== Hexo2 (Beta-N-acetylhexosaminidase) in Drosophila melanogaster ==

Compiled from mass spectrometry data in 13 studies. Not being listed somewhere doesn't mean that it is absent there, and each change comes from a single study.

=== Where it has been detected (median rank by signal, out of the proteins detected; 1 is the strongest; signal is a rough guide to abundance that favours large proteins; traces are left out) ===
* head | no. 990 of 5300 (3 studies, 840 to 1500)
* whole body | no. 1300 of 4300 (2 studies, 990 to 1600)
* male accessory gland | no. 750 of 1500 (1 study)
* prepupa | no. 1800 of 6900 (1 study)
* midgut | no. 1100 of 2400 (1 study)
* female reproductive tract | no. 1000 of 1700 (1 study)
* larva | no. 1900 of 5100 (2 studies, 1800 to 1900)
* flight muscle | no. 1300 of 2200 (1 study)
* testis | no. 2900 of 5700 (1 study)
* S2R+ cells | no. 2700 of 4200 (1 study)

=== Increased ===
* fat body of third instar Drosophila melanogaster larvae; POLγ exonuclease-deficient mtDNA mutator vs tamas wild-type control: 2.2-fold (n=4)

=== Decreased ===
* dissected guts of adult male Drosophila melanogaster; P. entomophila infection (16 h) vs uninfected: 1.7-fold (n=5)
* dissected guts of adult female Drosophila melanogaster; P. entomophila infection (16 h) vs uninfected: 1.7-fold (n=5)

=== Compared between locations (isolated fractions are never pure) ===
* Drosophila melanogaster; jump muscle vs flight muscle: 1.5-fold lower (n=2)